# CELE_Y22D7AR.10, Toxin in Caenorhabditis elegans

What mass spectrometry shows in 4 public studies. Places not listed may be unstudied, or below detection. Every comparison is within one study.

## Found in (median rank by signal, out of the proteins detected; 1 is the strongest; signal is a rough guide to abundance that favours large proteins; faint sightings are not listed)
* adult worm; #990 of 1900 (1 study)
* whole animal; #1400 of 2200 (1 study)

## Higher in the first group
* adult day 10 vs adult day 1 — single whole adult Caenorhabditis elegans worms — quantified only in Day 10 (n=10)
* day 15 vs day 1 of adulthood, wild type — whole adult C. elegans worms — 3.2-fold (n=4)

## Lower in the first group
* added Sip1 vs no added chaperone — soluble fraction of lysate from non-synchronized hsp-17 deletion Caenorhabditis elegans heated at 37 °C — 2.7-fold (n=4)